== nirM (Cytochrome c-551) in Pseudomonas aeruginosa ==

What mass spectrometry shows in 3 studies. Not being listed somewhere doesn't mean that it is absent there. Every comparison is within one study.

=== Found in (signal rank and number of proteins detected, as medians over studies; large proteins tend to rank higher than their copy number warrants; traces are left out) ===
cultured cells (Pseudomonas aeruginosa with Pseudomonas phage WCHPA-P1)  #2000 of 3400 (1 study)

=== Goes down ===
piperacillin (4 h) vs untreated 4 h control, in Pseudomonas aeruginosa clinical isolate LESB58 grown in cation-adjusted Mueller-Hinton broth: 4.2× (n=4)
oxaborole-resistant mutant 11 vs wild type, in Pseudomonas aeruginosa cultured in LB medium to early stationary phase: 1.7× (n=4)